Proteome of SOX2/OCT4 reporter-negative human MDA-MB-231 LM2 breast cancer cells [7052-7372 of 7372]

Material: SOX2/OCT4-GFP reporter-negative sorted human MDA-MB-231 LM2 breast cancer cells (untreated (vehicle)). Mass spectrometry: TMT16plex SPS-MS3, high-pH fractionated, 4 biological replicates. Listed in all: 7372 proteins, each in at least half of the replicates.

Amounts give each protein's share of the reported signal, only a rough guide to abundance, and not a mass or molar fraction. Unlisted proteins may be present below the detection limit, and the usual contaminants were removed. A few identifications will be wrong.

Rank	Gene	Protein name	Share (ppm)
7052	FAM53C	Protein FAM53C	5.3
7053	WNK3	Serine/threonine-protein kinase WNK3	5.3
7054	CCDC14	Coiled-coil domain-containing protein 14	5.3
7055	GATSL3	Cytosolic arginine sensor for mTORC1 subunit 1	5.3
7056	FAM122B	Synoviocyte proliferation associated in collagen-induced arthritis 2	5.3
7057	SREK1IP1	Protein SREK1IP1	5.3
7058	MARCHF7	E3 ubiquitin-protein ligase MARCHF7	5.3
7059	RASSF3	Ras association domain-containing protein 3	5.3
7060	AFF1	AF-4 protein	5.3
7061	PEX16	Peroxisomal membrane protein PEX16	5.3
7062	SNAP91	Synaptosomal-associated protein, 91kDa homolog (Mouse), isoform CRA_a	5.2
7063	PTPRU	Receptor-type tyrosine-protein phosphatase U	5.2
7064	MPHOSPH9	M-phase phosphoprotein 9	5.2
7065	CRADD	CASP2 and RIPK1 domain containing adaptor with death domain	5.2
7066	IGBP1C	Immunoglobulin-binding protein 1 family member C	5.2
7067	JRKL	Jerky protein homolog-like	5.2
7068	CNOT6	CCR4-NOT transcription complex subunit 6	5.2
7069	SOX13	Transcription factor SOX-13	5.2
7070	VGLL4	Transcription cofactor vestigial-like protein 4	5.2
7071	ZKSCAN4	Zinc finger with KRAB and SCAN domains 4 isoform 1	5.1
7072	KAT6B	Histone acetyltransferase KAT6B	5.1
7073	TRIM44	Tripartite motif-containing protein 44	5.1
7074	FAM208A	Chromosome 3 open reading frame 63, isoform CRA_b	5.1
7075	GLI3	Transcriptional activator GLI3	5.1
7076	CLSTN1	cDNA FLJ61580, highly similar to Calsyntenin-1	5.1
7077	CERS5	Ceramide synthase 5	5.1
7078	TOMM5	Mitochondrial import receptor subunit TOM5 homolog	5.1
7079	TRIM68	E3 ubiquitin-protein ligase TRIM68	5.1
7080	CCDC8		5.1
7081	ATXN7	Ataxin-7	5
7082	SSBP3	Single-stranded DNA-binding protein 3	5
7083	TIMM8B	Mitochondrial import inner membrane translocase subunit Tim8 B	5
7084	FBXL8	F-box/LRR-repeat protein 8	5
7085	PSRC1	Proline/serine-rich coiled-coil 1, isoform CRA_c	5
7086	CNTROB	Centrobin	5
7087	SLC6A9	cDNA FLJ56886, highly similar to Sodium- and chloride-dependent glycine transporter 1	5
7088	EVA1A	Protein eva-1 homolog A	5
7089	APLF	Aprataxin and PNK-like factor	5
7090	RNF11	RING finger protein 11	5
7091	PPFIBP2	Liprin-beta-2	5
7092	SDF2	SDF2 protein	5
7093	GTPBP3	5-taurinomethyluridine-[tRNA] synthase subunit GTPB3, mitochondrial	5
7094	NOMO1	Nodal modulator 1	5
7095	SIRT7	NAD-dependent protein deacetylase sirtuin-7	5
7096	KCTD17	BTB/POZ domain-containing protein KCTD17	4.9
7097	BET1L	BET1-like protein	4.9
7098	DGKA	Diacylglycerol kinase	4.9
7099	DZIP3	E3 ubiquitin-protein ligase DZIP3	4.9
7100	ZNRF2	E3 ubiquitin-protein ligase ZNRF2	4.9
7101	ANKS3	ANKS3 protein	4.9
7102	NOMO2	BOS complex subunit NOMO2	4.8
7103	IL17RA	Interleukin-17 receptor A	4.8
7104	HNRNPL	Heterogeneous nuclear ribonucleoprotein L	4.8
7105	DUSP11	RNA/RNP complex-1-interacting phosphatase	4.8
7106	WDR53	WD repeat-containing protein 53	4.8
7107	MAF1	Repressor of RNA polymerase III transcription MAF1	4.8
7108	TESK2	Testis-specific kinase 2, isoform CRA_a	4.8
7109	NOS1AP	Carboxyl-terminal PDZ ligand of neuronal nitric oxide synthase protein	4.8
7110	PABPN1	Polyadenylate-binding protein 2	4.8
7111	TNRC6C	Trinucleotide repeat-containing gene 6C protein	4.8
7112	TRIM13	E3 ubiquitin-protein ligase TRIM13	4.7
7113	KLHL22	Kelch-like protein 22	4.7
7114	TMEM41A	Transmembrane protein 41A	4.7
7115	TRAPPC2L	Trafficking protein particle complex subunit 2-like protein	4.7
7116	CSNK1G2	Casein kinase I isoform gamma-2	4.7
7117	GCAT	cDNA FLJ77874, highly similar to Homo sapiens glycine C-acetyltransferase (2-amino-3-ketobutyrate coenzyme A ligase), mRNA	4.7
7118	POLR2I	DNA-directed RNA polymerase II subunit RPB9	4.6
7119	ACTMAP	Actin maturation protease	4.6
7120	EID2	EP300-interacting inhibitor of differentiation 2	4.6
7121	HIVEP1	Zinc finger protein 40	4.6
7122	TNS2	Tensin-2	4.6
7123	A0A384ME97	Epididymis secretory sperm binding protein	4.6
7124	CHMP4C	Charged multivesicular body protein 4c	4.6
7125	OTUD7A	OTU domain-containing protein 7A	4.6
7126	NAGK	N-acetyl-D-glucosamine kinase	4.6
7127	SH3RF2	SH3 domain containing ring finger 2	4.6
7128	FERRY3	Ferry endosomal RAB5 effector complex subunit 3	4.5
7129	IFIH1	Interferon-induced helicase C domain-containing protein 1	4.5
7130	H3BQF6	Methyltransferase domain-containing protein	4.5
7131	CLU	Clusterin	4.5
7132	SPATA20	Spermatogenesis-associated protein 20	4.5
7133	GPR39	cDNA FLJ16071 fis, clone HSYRA2001003, highly similar to Probable G-protein coupled receptor 39	4.5
7134	NBEA	Neurobeachin, isoform CRA_e	4.4
7135	EFHD1	EF-hand domain family, member D1, isoform CRA_a	4.4
7136	PHF2	Lysine-specific demethylase PHF2	4.4
7137	SCAPER	S phase cyclin A-associated protein in the endoplasmic reticulum	4.4
7138	AP4M1	AP-4 complex subunit mu-1	4.4
7139	COX11	Cytochrome c oxidase assembly protein COX11, mitochondrial	4.4
7140	SRSF8	Serine/arginine-rich splicing factor 8	4.4
7141	RAB9B	Ras-related protein Rab-9B	4.4
7142	DENND1B	HCG2039668, isoform CRA_f	4.3
7143	PPP1R15B	Protein phosphatase 1 regulatory subunit 15B	4.3
7144	STRADA	STE20-related kinase adapter protein alpha	4.3
7145	TTC21B	Tetratricopeptide repeat protein 21B	4.3
7146	FBXL2	F-box/LRR-repeat protein 2	4.3
7147	CAMKMT	Calmodulin-lysine N-methyltransferase	4.3
7148	PPP1R3F	Protein phosphatase 1 regulatory subunit 3F	4.3
7149	NDUFB4	NADH dehydrogenase [ubiquinone] 1 beta subcomplex subunit 4	4.3
7150	DOLK	Dolichol kinase isoform 1	4.3
7151	RBM23	Probable RNA-binding protein 23	4.3
7152	CHSY3	Chondroitin sulfate synthase 3	4.3
7153	BCL3	B-cell lymphoma 3 protein	4.3
7154	SHROOM3	cDNA FLJ46841 fis, clone UTERU3000670, highly similar to Homo sapiens shroom (SHRM), mRNA	4.3
7155	SLC15A4	Solute carrier family 15 member 4	4.3
7156	POTEE	POTE ankyrin domain family member E	4.2
7157	GATB	Glutamyl-tRNA(Gln) amidotransferase subunit B, mitochondrial	4.2
7158	PATJ	InaD-like protein	4.2
7159	ARSE	Arylsulfatase E	4.2
7160	MAST4	Microtubule-associated serine/threonine-protein kinase 4	4.2
7161	UVSSA	UV-stimulated scaffold protein A	4.2
7162	CLCN6	H(+)/Cl(-) exchange transporter 6	4.2
7163	ENTHD2	Chromosome 17 open reading frame 56, isoform CRA_d	4.2
7164	MIER2	Mesoderm induction early response protein 2	4.2
7165	NDUFA4	Cytochrome c oxidase subunit NDUFA4	4.2
7166	PCCB	Propionyl-CoA carboxylase beta chain, mitochondrial	4.2
7167	DYNC1I1	DYNC1I1 protein	4.2
7168	LOXL4	Lysyl oxidase homolog 4	4.2
7169	HACE1	E3 ubiquitin-protein ligase HACE1	4.1
7170	TIMM23B	Mitochondrial import inner membrane translocase subunit Tim23B	4.1
7171	IMPACT	Protein IMPACT	4.1
7172	KLF16	Krueppel-like factor 16	4.1
7173	NRG1	cDNA FLJ53967, highly similar to Pro-neuregulin-1, membrane-bound isoform	4.1
7174	B3GNT9	UDP-GlcNAc:betaGal beta-1,3-N-acetylglucosaminyltransferase 9	4.1
7175	BDP1	Transcription factor TFIIIB component B'' homolog	4.1
7176	NAAA	N-acylethanolamine-hydrolyzing acid amidase	4.1
7177	HAS2	cDNA FLJ60718, highly similar to Hyaluronan synthase 2	4
7178	KCTD2	KCTD2 protein	4
7179	PPP1R12B	Protein phosphatase 1 regulatory subunit 12B	4
7180	PGGT1B	Geranylgeranyl transferase type-1 subunit beta	4
7181	KAT2A	Histone acetyltransferase KAT2A	4
7182	HECA	Headcase protein homolog	4
7183	OTULINL	Inactive ubiquitin thioesterase OTULINL	4
7184	RNF138	Testicular tissue protein Li 165	4
7185	TEFM	Transcription elongation factor, mitochondrial	4
7186	EIF4EBP1	Eukaryotic translation initiation factor 4E-binding protein 1	4
7187	ING5	Inhibitor of growth protein 5	3.9
7188	UFM1	Ubiquitin-fold modifier 1	3.9
7189	NXT2	NTF2-related export protein 2	3.9
7190	LY6K	Lymphocyte antigen 6K	3.9
7191	BCL9	B-cell CLL/lymphoma 9, isoform CRA_a	3.9
7192	UBAC2		3.9
7193	ZNF277	Uncharacterized protein DKFZp566A0447	3.9
7194	PDF	Peptide deformylase, mitochondrial	3.8
7195	DGKH	Diacylglycerol kinase	3.8
7196	WDR60	Testicular secretory protein Li 66	3.8
7197	E2F1	Transcription factor E2F1	3.8
7198	E2F8	Transcription factor E2F8	3.8
7199	PARS2	Probable proline--tRNA ligase, mitochondrial	3.8
7200	CENPI	cDNA FLJ60999, highly similar to Centromere protein I	3.8
7201	ZBTB43	Zinc finger and BTB domain-containing protein 43	3.8
7202	EPB41L1	cDNA FLJ39529 fis, clone PUAEN2004067, highly similar to Band 4.1-like protein 1	3.8
7203	SLC38A9	Sodium-coupled neutral amino acid transporter 9	3.8
7204	hCG_1744452	HCG1744452, isoform CRA_a	3.8
7205	DCAF15	DDB1- and CUL4-associated factor 15	3.8
7206	ITPKB	Kinase	3.8
7207	COL1A1	Collagen alpha-1(I) chain	3.7
7208	TMEM184B	Transmembrane protein 184B	3.7
7209	ZFP36L2	mRNA decay activator protein ZFP36L2	3.7
7210	SHPRH	E3 ubiquitin-protein ligase SHPRH	3.7
7211	ASAP3	Arf-GAP with SH3 domain, ANK repeat and PH domain-containing protein 3	3.7
7212	FANCE	Fanconi anemia group E protein	3.7
7213	CCNY	Cyclin-Y	3.7
7214	PTPMT1	Phosphatidylglycerophosphatase and protein-tyrosine phosphatase 1	3.7
7215	O15302	CaM kinase II isoform	3.6
7216	NIPSNAP1	cDNA FLJ58042, highly similar to Protein NipSnap1	3.6
7217	SAP30L	Histone deacetylase complex subunit SAP30L	3.6
7218	UNC119	Protein unc-119 homolog A	3.6
7219	APBA1	Amyloid-beta A4 precursor protein-binding family A member 1	3.6
7220	COMMD3	COMM domain-containing protein 3	3.6
7221	DUSP5	Dual specificity protein phosphatase 5	3.6
7222	DOPEY1	Dopey family member 1, isoform CRA_a	3.5
7223	SSH1	Protein phosphatase Slingshot homolog 1	3.5
7224	CMTM7	CKLF-like MARVEL transmembrane domain containing 7, isoform CRA_b	3.5
7225	MAPKAPK5	MAP kinase-activated protein kinase 5	3.5
7226	IFT57	Intraflagellar transport protein 57 homolog	3.5
7227	SIVA1	Apoptosis regulatory protein Siva	3.5
7228	SHISA4	Protein shisa-4	3.4
7229	RASSF8	Ras association domain-containing protein 8	3.4
7230	PCDHB8	Protocadherin beta-8	3.4
7231	TTC3	E3 ubiquitin-protein ligase TTC3	3.4
7232	CYTH3	cDNA, FLJ94328, highly similar to Homo sapiens pleckstrin homology, Sec7 and coiled-coil domains 3 (PSCD3), mRNA	3.4
7233	FAM162A	Protein FAM162A	3.4
7234	TIMP1	Metalloproteinase inhibitor 1	3.4
7235	NEK3	Uncharacterized protein DKFZp434B079	3.3
7236	SGPP1	Sphingosine-1-phosphate phosphatase 1	3.3
7237	NAGLU	Alpha-N-acetylglucosaminidase	3.3
7238	ADAM19	Disintegrin and metalloproteinase domain-containing protein 19	3.3
7239	CCND3	G1/S-specific cyclin-D3	3.3
7240	MICA	MHC class I polypeptide-related sequence A	3.3
7241	RBM41	RNA-binding protein 41	3.3
7242	KGD4	Alpha-ketoglutarate dehydrogenase component 4	3.3
7243	MRPL55	Mitochondrial ribosomal protein L55, isoform CRA_a	3.3
7244	KCTD13	BTB/POZ domain-containing adapter for CUL3-mediated RhoA degradation protein 1	3.3
7245	HTRA1	Serine protease HTRA1	3.3
7246	R3HDM4	R3H domain-containing protein 4	3.2
7247	AGAP11	Arf-GAP with GTPase, ANK repeat and PH domain-containing protein 11	3.2
7248	ZRSR2	U2 small nuclear ribonucleoprotein auxiliary factor 35 kDa subunit-related protein 2	3.2
7249	CRTC3	CREB-regulated transcription coactivator 3	3.2
7250	TOR2A	Torsin-2A	3.2
7251	MERTK	cDNA, FLJ95000, highly similar to Homo sapiens c-mer proto-oncogene tyrosine kinase (MERTK), mRNA	3.2
7252	PCDHGB1	Protocadherin gamma-B1	3.2
7253	TBC1D12	TBC1 domain family member 12	3.1
7254	TMEM156	Uncharacterized protein	3.1
7255	DNAJC30	DnaJ homolog subfamily C member 30, mitochondrial	3.1
7256	C15orf40	Chromosome 15 open reading frame 40 isoform 1	3.1
7257	PIGX	Phosphatidylinositol-glycan biosynthesis class X protein	3.1
7258	EZH1	Histone-lysine N-methyltransferase EZH1	3.1
7259	CLK4	CLK4 protein	3.1
7260	ZNF746	Zinc finger protein 746	3.1
7261	TMEM41B	cDNA FLJ54898, highly similar to Homo sapiens transmembrane protein 41B (TMEM41B), mRNA	3.1
7262	ERO1B	ERO1-like protein beta	3
7263	CHPF	Chondroitin sulfate synthase 2	3
7264	USP53	Ubiquitin carboxyl-terminal hydrolase 53	3
7265	MAPKBP1	cDNA FLJ50296, highly similar to Homo sapiens mitogen activated protein kinase binding protein 1 (MAPKBP1), mRNA	3
7266	MUL1	Mitochondrial ubiquitin ligase activator of NFKB 1	3
7267	NAB2	NGFI-A-binding protein 2	3
7268	CLCN4	H(+)/Cl(-) exchange transporter 4	3
7269	LACC1	Purine nucleoside phosphorylase LACC1	3
7270	GXYLT2	Glucoside xylosyltransferase 2	3
7271	IFITM2	IFITM2 protein	2.9
7272	SLC39A11	Zinc transporter ZIP11	2.9
7273	ADIPOR1	Adiponectin receptor protein 1	2.9
7274	LSM5	U6 snRNA-associated Sm-like protein LSm5	2.9
7275	REEP4	Receptor expression-enhancing protein 4	2.9
7276	TIMM29	Mitochondrial import inner membrane translocase subunit Tim29	2.9
7277	PTP4A1	Protein tyrosine phosphatase type IVA, member 1, isoform CRA_a	2.9
7278	MTHFS	5-formyltetrahydrofolate cyclo-ligase	2.9
7279	MRPL23	Large ribosomal subunit protein uL23m	2.9
7280	TBC1D31	TBC1 domain family member 31	2.8
7281	TFEB	cDNA FLJ37742 fis, clone BRHIP2022054, highly similar to Transcription factor EB	2.8
7282	DPYSL3	DPYSL3 protein	2.8
7283	ABHD17C	Alpha/beta hydrolase domain-containing protein 17C	2.8
7284	SESN2	Sestrin-2	2.8
7285	DIRC2	DIRC2 protein	2.8
7286	TK2	Thymidine kinase 2, mitochondrial	2.7
7287	TSPAN31	Tetraspanin 31, isoform CRA_a	2.7
7288	NSUN4	5-cytosine rRNA methyltransferase NSUN4	2.7
7289	CFH	HCG40889, isoform CRA_b	2.7
7290	TRAF3IP2	E3 ubiquitin ligase TRAF3IP2	2.7
7291	STK11IP	Serine/threonine-protein kinase 11-interacting protein	2.7
7292	BRWD1	Bromodomain and WD repeat-containing protein 1	2.7
7293	HMHA1	HMHA1 protein	2.7
7294	PASK	cDNA FLJ55892, highly similar to PAS domain-containing serine/threonine-protein kinase	2.6
7295	LOX	Lysyl oxidase	2.6
7296	UNKL	Putative E3 ubiquitin-protein ligase UNKL	2.6
7297	COQ3	Ubiquinone biosynthesis O-methyltransferase, mitochondrial	2.6
7298	PNKD	Probable thioesterase PNKD	2.6
7299	H7C417	CRAL-TRIO domain-containing protein	2.6
7300	ERBB2	Receptor protein-tyrosine kinase	2.6
7301	LRIF1	Ligand-dependent nuclear receptor-interacting factor 1	2.6
7302	VRK3	Serine/threonine-protein kinase VRK3	2.6
7303	TEAD3	Transcriptional enhancer factor TEF-5	2.5
7304	SLC39A13	Solute carrier family 39 (Zinc transporter), member 13, isoform CRA_a	2.5
7305	KPNA5	Importin subunit alpha-6	2.5
7306	FARP2	FERM, ARHGEF and pleckstrin domain-containing protein 2	2.5
7307	SHARPIN	Sharpin	2.5
7308	GBA2	Non-lysosomal glucosylceramidase	2.5
7309	KIAA1211	Capping protein inhibiting regulator of actin dynamics	2.5
7310	TMEM102	Transmembrane protein 102	2.5
7311	ZNF407	Zinc finger protein 407	2.5
7312	DYNLT1	Dynein light chain Tctex-type 1	2.4
7313	FAM89A	Protein FAM89A	2.4
7314	ATXN3	Ataxin-3	2.4
7315	DCAF10	DDB1- and CUL4-associated factor 10	2.4
7316	KANSL3		2.4
7317	GYS2	Glycogen [starch] synthase	2.4
7318	FAM204A	Protein FAM204A	2.4
7319	TUBB2B	cDNA FLJ53906, highly similar to Tubulin beta chain	2.3
7320	SLC35B1	Solute carrier family 35 member B1	2.3
7321	SLC25A40	Mitochondrial glutathione transporter SLC25A40	2.3
7322	A0A384NY87	Epididymis secretory sperm binding protein	2.2
7323	ZNF784	Zinc finger protein 784	2.2
7324	PUS10		2.2
7325	PKLR	Pyruvate kinase	2.2
7326	GEN1	cDNA FLJ40869 fis, clone TSTOM2000139	2.2
7327	ZFX	Zinc finger X-chromosomal protein	2.2
7328	DHRS13	Dehydrogenase/reductase SDR family member 13	2.2
7329	XPC	Xeroderma pigmentosum complementation group C	2.2
7330	ZC3H12A	Endoribonuclease ZC3H12A	2.2
7331	NR2F1	Ovalbumin upstream promoter-transcription factor I	2.2
7332	TNFSF9	cDNA, FLJ94653, highly similar to Homo sapiens tumor necrosis factor (ligand) superfamily, member 9 (TNFSF9), mRNA	2.2
7333	TICAM1	TIR domain-containing adapter molecule 1	2.1
7334	C15orf39	Uncharacterized protein C15orf39	2.1
7335	IBA57	Iron-sulfur cluster assembly factor IBA57, mitochondrial	2.1
7336	LMTK2	Serine/threonine-protein kinase LMTK2	2.1
7337	NME6	Nucleoside diphosphate kinase	2.1
7338	PARPBP	Chromosome 12 open reading frame 48, isoform CRA_a	2
7339	MCL1	Induced myeloid leukemia cell differentiation protein Mcl-1	2
7340	ZNF460	cDNA FLJ76922, highly similar to Homo sapiens zinc finger protein 272 (ZNF272), mRNA	2
7341	REST	RE1-silencing transcription factor	2
7342	NBEAL1	Neurobeachin-like protein 1	2
7343	PTPN3	cDNA FLJ50545, highly similar to Tyrosine-protein phosphatase non-receptor type3	2
7344	SPTY2D1	cDNA FLJ52075, moderately similar to Mus musculus SPT2, Suppressor of Ty, domain containing 1, mRNA	1.9
7345	ALDH5A1	Aldehyde dehydrogenase 5 family member A1 isoform C	1.9
7346	ARHGEF5	Uncharacterized protein DKFZp686N1969	1.9
7347	MELTF	Melanotransferrin	1.8
7348	ZFHX4	Zinc finger homeobox protein 4	1.8
7349	NHS	Nance-Horan syndrome protein	1.8
7350	PPARD	Peroxisome proliferative activated receptor, delta, isoform CRA_a	1.8
7351	SREBF1	cDNA FLJ46461 fis, clone THYMU3021586, highly similar to Sterol regulatory element-binding protein 1	1.8
7352	REX1BD	Required for excision 1-B domain-containing protein	1.8
7353	PCDHB9	PCDHB9 protein	1.8
7354	CASTOR2	Cytosolic arginine sensor for mTORC1 subunit 2	1.7
7355	DENND3	DENN domain-containing protein 3	1.7
7356	ABTB2	Ankyrin repeat and BTB/POZ domain-containing protein 2	1.6
7357	MKRN1	E3 ubiquitin-protein ligase makorin-1	1.6
7358	POLR3GL	DNA-directed RNA polymerase III subunit RPC7-like	1.6
7359	GPATCH2L	G patch domain-containing protein 2-like	1.6
7360	TCIRG1	V-type proton ATPase subunit a	1.6
7361	KIAA0930	Uncharacterized protein KIAA0930	1.6
7362	SNRPN	Small nuclear ribonucleoprotein-associated protein N	1.5
7363	CLIC3	Chloride intracellular channel protein 3	1.5
7364	DENND5A	DENN domain-containing protein 5A	1.5
7365	GALC	Galactosylceramidase, isoform CRA_c	1.5
7366	PRAF2	PRA1 family protein	1.4
7367	C19orf47	Uncharacterized protein C19orf47	1.4
7368	KLHDC10	Kelch domain-containing protein 10	1.4
7369	PDK3	[Pyruvate dehydrogenase (acetyl-transferring)] kinase isozyme 3, mitochondrial	1.3
7370	WBP1L	WW domain binding protein 1-like	1.3
7371	LMBR1	Limb region 1 protein homolog	1.1
7372	RAB20	Ras-related protein Rab-20	0.83